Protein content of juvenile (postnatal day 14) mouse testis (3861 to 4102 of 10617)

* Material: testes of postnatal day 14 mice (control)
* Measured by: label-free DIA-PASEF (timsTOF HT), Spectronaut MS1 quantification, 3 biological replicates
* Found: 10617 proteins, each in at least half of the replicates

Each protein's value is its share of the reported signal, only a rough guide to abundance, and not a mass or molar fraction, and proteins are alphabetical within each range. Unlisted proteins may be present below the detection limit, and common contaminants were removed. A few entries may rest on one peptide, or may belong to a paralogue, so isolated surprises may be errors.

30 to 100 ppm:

| gene | description |
| --- | --- |
| Aass | Alpha-aminoadipic semialdehyde synthase, mitochondrial |
| Abca2 | ATP-binding cassette sub-family A member 2 |
| Abhd14b | Putative protein-lysine deacylase ABHD14B |
| Abtb2 | Ankyrin repeat and BTB/POZ domain-containing protein 2 |
| Acad10 | Acyl-CoA dehydrogenase family member 10 |
| Acot2 | Acyl-coenzyme A thioesterase 2, mitochondrial |
| Adpgk | ADP-dependent glucokinase |
| Amdhd2 | N-acetylglucosamine-6-phosphate deacetylase |
| Ap1s2 | AP complex subunit sigma |
| Arfgef1 | Brefeldin A-inhibited guanine nucleotide-exchange protein 1 |
| Arih2 | E3 ubiquitin-protein ligase ARIH2 |
| Armt1 | Damage-control phosphatase ARMT1 |
| Arxes1/Arxes2 | Adipocyte-related X-chromosome expressed sequence 1 |
| B3glct | Beta-1,3-glucosyltransferase |
| Bcap29 | B-cell receptor-associated protein 29 |
| Bmp2k | BMP-2-inducible protein kinase |
| Bola3 | BolA-like protein 3 |
| Bphl | Serine hydrolase BPHL |
| Btaf1 | B-TFIID TATA-box-binding protein-associated factor 1 |
| Cabin1 | Calcineurin-binding protein 1 |
| Capn1 | Calpain-1 catalytic subunit |
| Catsperz | Cation channel sperm-associated auxiliary subunit zeta |
| Ccdc171 | Coiled-coil domain-containing protein 171 |
| Cdc42bpa | Serine/threonine-protein kinase MRCK alpha |
| Cdyl | Chromodomain Y-like protein |
| Cenpu | Centromere protein U |
| Cep131 | Centrosomal protein of 131 kDa |
| Chid1 | Chitinase domain-containing protein 1 |
| Cldn1 | Claudin-1 |
| Cog2 | Conserved oligomeric Golgi complex subunit 2 |
| Copg2 | Coatomer subunit gamma-2 |
| Cops7b | COP9 signalosome complex subunit 7b |
| Creld1 | Protein disulfide isomerase Creld1 |
| Crtc3 | CREB-regulated transcription coactivator 3 |
| Cstf1 | Cleavage stimulation factor subunit 1 |
| Ctdsp2 | Carboxy-terminal domain RNA polymerase II polypeptide A small phosphatase 2 |
| Ctnna2 | Catenin alpha-2 |
| Ctnna3 | Catenin alpha-3 |
| Ctnnal1 | Alpha-catulin |
| Ctr9 | RNA polymerase-associated protein CTR9 homolog |
| Ctu2 | Cytoplasmic tRNA 2-thiolation protein 2 |
| Cyp1b1 | Cytochrome P450 1B1 |
| Ddb2 | DNA damage-binding protein 2 |
| Ddx10 | Probable ATP-dependent RNA helicase DDX10 |
| Ddx51 | ATP-dependent RNA helicase DDX51 |
| Dennd10 | DENN domain-containing protein 10 |
| Dgkh | Diacylglycerol kinase |
| Dhx37 | DEAH (Asp-Glu-Ala-His) box polypeptide 37 |
| Diaph1 | Protein diaphanous homolog 1 |
| Dis3l2 | DIS3-like exonuclease 2 |
| Dkc1 | H/ACA ribonucleoprotein complex subunit DKC1 |
| Dlgap4 | Disks large-associated protein 4 |
| Dnajc13 | DnaJ heat shock protein family (Hsp40) member C13 |
| Dock9 | Dedicator of cytokinesis protein 9 |
| Dpf2 | Zinc finger protein ubi-d4 |
| Dpyd | Dihydropyrimidine dehydrogenase [NADP(+)] |
| Ebna1bp2 | Probable rRNA-processing protein EBP2 |
| Ecm1 | Extracellular matrix protein 1 |
| Elf2 | ETS-related transcription factor Elf-2 |
| Epm2aip1 | EPM2A-interacting protein 1 |
| Erbin | Erbin |
| Ercc2 | General transcription and DNA repair factor IIH helicase subunit XPD |
| Exosc3 | Exosome complex component RRP40 |
| F12 | Coagulation factor XII |
| Fam135a | Protein FAM135A |
| Fam76b | Protein FAM76B |
| Fbxo6 | F-box only protein 6 |
| Fcgrt | IgG receptor FcRn large subunit p51 |
| Fshr | Follicle-stimulating hormone receptor |
| Ftsj1 | tRNA (cytidine(32)/guanosine(34)-2'-O)-methyltransferase |
| Gins4 | DNA replication complex GINS protein SLD5 |
| Gkap1 | G kinase-anchoring protein 1 |
| Glb1 | Beta-galactosidase |
| Gle1 | mRNA export factor GLE1 |
| Glmn | Glomulin |
| Gml | Glycosylphosphatidylinositol-anchored molecule-like |
| Gphn | Gephyrin |
| Gpn1 | GPN-loop GTPase 1 |
| Gpx3 | Glutathione peroxidase 3 |
| Gramd1a | Protein Aster-A |
| Gusb | Beta-glucuronidase |
| Hacl1 | 2-hydroxyacyl-CoA lyase 1 |
| Heatr6 | HEAT repeat-containing protein 6 |
| Hectd3 | E3 ubiquitin-protein ligase HECTD3 |
| Hexa | Beta-hexosaminidase subunit alpha |
| Hsf2bp | Heat shock factor 2-binding protein |
| Hspa13 | Heat shock 70 kDa protein 13 |
| Ifih1 | Interferon-induced helicase C domain-containing protein 1 |
| Ift88 | Intraflagellar transport protein 88 homolog |
| Ighmbp2 | DNA-binding protein SMUBP-2 |
| Igkv4-61 | Immunoglobulin kappa chain variable 4-61 |
| Ikbkb | IkappaB kinase |
| Ilvbl | 2-hydroxyacyl-CoA lyase 2 |
| Ints2 | Integrator complex subunit 2 |
| Ipo9 | Importin-9 |
| Ireb2 | Iron-responsive element-binding protein 2 |
| Itgav | Integrin alpha-V |
| Ivns1abp | Influenza virus NS1A-binding protein homolog |
| Kbtbd8 | Kelch repeat and BTB domain-containing protein 8 |
| Kcnh8 | Voltage-gated delayed rectifier potassium channel KCNH8 |
| Kdm3a | Lysine-specific demethylase 3A |
| Kdm3b | Lysine-specific demethylase 3B |
| Khdrbs3 | KH domain-containing, RNA-binding, signal transduction-associated protein 3 |
| Klhdc10 | Kelch domain-containing protein 10 |
| Lamtor1 | Ragulator complex protein LAMTOR1 |
| Lamtor2 | Ragulator complex protein LAMTOR2 |
| Lin7a | Protein lin-7 homolog A |
| Map7d2 | MAP7 domain-containing protein 2 |
| Mettl25 | Probable methyltransferase-like protein 25 |
| Mfn1 | Mitofusin-1 |
| Mga | MAX gene-associated protein |
| Mix23 | Protein MIX23 |
| Mlst8 | Target of rapamycin complex subunit LST8 |
| Mob2 | MOB kinase activator 2 |
| Mocs2 | Molybdopterin synthase catalytic subunit |
| Mogs | Mannosyl-oligosaccharide glucosidase |
| Morc2a | ATPase MORC2A |
| Mrpl11 | Large ribosomal subunit protein uL11m |
| Mrps22 | Small ribosomal subunit protein mS22 |
| Mrps5 | Small ribosomal subunit protein uS5m |
| Mta3 | Metastasis-associated protein MTA3 |
| Mtcl1 | Microtubule cross-linking factor 1 |
| Mtdh | Protein LYRIC |
| Mtor | Serine/threonine-protein kinase mTOR |
| Nab2 | NGFI-A-binding protein 2 |
| Ncapd2 | Condensin complex subunit 1 |
| Ndc80 | Kinetochore protein NDC80 homolog |
| Nhlrc2 | NHL repeat-containing protein 2 |
| Nhp2 | H/ACA ribonucleoprotein complex subunit 2 |
| Nkiras2 | NF-kappa-B inhibitor-interacting Ras-like protein 2 |
| Npat | Protein NPAT |
| Nsun6 | tRNA (cytosine(72)-C(5))-methyltransferase NSUN6 |
| Ntan1 | Protein N-terminal asparagine amidohydrolase |
| Nudcd3 | NudC domain-containing protein 3 |
| Nudt16 | U8 snoRNA-decapping enzyme |
| Nudt2 | Bis(5'-nucleosyl)-tetraphosphatase [asymmetrical] |
| Obsl1 | Obscurin-like protein 1 |
| Odad4 | Outer dynein arm-docking complex subunit 4 |
| Oga | Protein O-GlcNAcase |
| Osbpl11 | Oxysterol-binding protein |
| Pak3 | Serine/threonine-protein kinase PAK 3 |
| Pdlim7 | PDZ and LIM domain protein 7 |
| Pes1 | Pescadillo homolog |
| Phip | PH-interacting protein |
| Pigk | GPI-anchor transamidase |
| Pih1d1 | PIH1 domain-containing protein 1 |
| Pld3 | 5'-3' exonuclease PLD3 |
| Pls3 | Plastin-3 |
| Pnkd | Probable thioesterase PNKD |
| Polr2l | DNA-directed RNA polymerases I, II, and III subunit RPABC5 |
| Pon1 | Serum paraoxonase/arylesterase 1 |
| Pon3 | Serum paraoxonase/lactonase 3 |
| Ppfia1 | Ppfia1 protein |
| Ppig | Peptidyl-prolyl cis-trans isomerase G |
| Ppil3 | Peptidyl-prolyl cis-trans isomerase-like 3 |
| Ppp1r12b | Protein phosphatase 1 regulatory subunit 12B |
| Ppp1r14b | Protein phosphatase 1 regulatory subunit 14B |
| Prim2 | DNA primase large subunit |
| Prkrip1 | PRKR-interacting protein 1 |
| Pwwp3a | PWWP domain-containing DNA repair factor 3A |
| Rab12 | Ras-related protein Rab-12 |
| Rab21 | Ras-related protein Rab-21 |
| Rab23 | Ras-related protein Rab-23 |
| Rab28 | Ras-related protein Rab-28 |
| Rab30 | Ras-related protein Rab-30 |
| Ralgapa2 | Ral GTPase-activating protein subunit alpha-2 |
| Ralgapb | Ral GTPase-activating protein subunit beta |
| Rbm27 | RNA-binding protein 27 |
| Rbm5 | RNA-binding protein 5 |
| Rbpj | Recombining binding protein suppressor of hairless |
| Rec114 | Meiotic recombination protein REC114 |
| Rexo2 | Oligoribonuclease, mitochondrial |
| Rictor | Rapamycin-insensitive companion of mTOR |
| Rnf126 | E3 ubiquitin-protein ligase RNF126 |
| Rngtt | mRNA-capping enzyme |
| Rock1 | Rho-associated protein kinase 1 |
| Rrp9 | U3 small nucleolar RNA-interacting protein 2 |
| Samd4a | Protein Smaug homolog 1 |
| Scaf4 | SR-related and CTD-associated factor 4 |
| Sdc4 | Syndecan-4 |
| Sde2 | Splicing regulator SDE2 |
| Sdk1 | Protein sidekick-1 |
| Sdr39u1 | Epimerase family protein SDR39U1 |
| Sec24a | Protein transport protein Sec24A |
| Sec24b | Sec24-related gene family, member B (S. cerevisiae) |
| Setd7 | Histone-lysine N-methyltransferase SETD7 |
| Sgsm3 | Small G protein signaling modulator 3 |
| Shbg | Sex hormone-binding globulin |
| Sik2 | Serine/threonine-protein kinase SIK2 |
| Slc25a20 | Mitochondrial carnitine/acylcarnitine carrier protein |
| Slc52a3 | Solute carrier family 52, riboflavin transporter, member 3 |
| Smpd4 | Sphingomyelin phosphodiesterase 4 |
| Snx9 | Sorting nexin-9 |
| Sorbs1 | Sorbin and SH3 domain-containing protein 1 |
| Sowahc | Ankyrin repeat domain-containing protein SOWAHC |
| Spa17 | Sperm surface protein Sp17 |
| Spen | Msx2-interacting protein |
| Sppl3 | Signal peptide peptidase-like 3 |
| Srcap | Snf2-related CREBBP activator protein |
| Stab1 | Stabilin-1 |
| Stim2 | Stromal interaction molecule 2 |
| Stk17b | Serine/threonine-protein kinase 17B |
| Strn4 | Striatin-4 |
| Stub1 | E3 ubiquitin-protein ligase CHIP |
| Stxbp1 | Syntaxin-binding protein 1 |
| Tada1 | Transcriptional adapter 1 |
| Tada2a | Transcriptional adapter 2-alpha |
| Tbc1d16 | TBC1 domain family, member 16 |
| Tcam1 | Cell adhesion molecule TCAM-1 |
| Tceal5 | Transcription elongation factor A protein-like 5 |
| Tdp2 | Tyrosyl-DNA phosphodiesterase 2 |
| Tdrd1 | Tudor domain-containing protein 1 |
| Tenm3 | Teneurin-3 |
| Terf2ip | Telomeric repeat-binding factor 2-interacting protein 1 |
| Tex264 | Testis-expressed protein 264 homolog |
| Tgoln1 | Trans-Golgi network integral membrane protein 1 |
| Tmod2 | Tropomodulin-2 |
| Tnpo3 | Transportin-3 |
| Toe1 | Target of EGR1 protein 1 |
| Topaz1 | Protein TOPAZ1 |
| Trappc4 | Trafficking protein particle complex subunit 4 |
| Trps1 | Zinc finger transcription factor Trps1 |
| Ttc17 | Tetratricopeptide repeat protein 17 |
| Ttc4 | Tetratricopeptide repeat protein 4 |
| Ttc5 | Tetratricopeptide repeat protein 5 |
| Tubgcp2 | Gamma-tubulin complex component 2 |
| Tyw5 | tRNA wybutosine-synthesizing protein 5 |
| Ube2r2 | Ubiquitin-conjugating enzyme E2 R2 |
| Use1 | Vesicle transport protein USE1 |
| Usp9y | Ubiquitin carboxyl-terminal hydrolase 9Y |
| Utp15 | U3 small nucleolar RNA-associated protein 15 homolog |
| Wdr19 | WD repeat-containing protein 19 |
| Wdr62 | WD repeat-containing protein 62 |
| Wdr75 | WD repeat-containing protein 75 |
| Wdr90 | WD repeat-containing protein 90 |
| Wiz | Protein Wiz |
| Wnk3 | Serine/threonine-protein kinase WNK3 |
| Wwp2 | NEDD4-like E3 ubiquitin-protein ligase WWP2 |
| Xlr4b | X-linked lymphocyte regulated gene 4 |
| Znf326 | DBIRD complex subunit ZNF326 |
| Zscan21 | Zinc finger and SCAN domain-containing protein 21 |
| Zwint | Outer kinetochore KNL1 complex subunit ZWINT |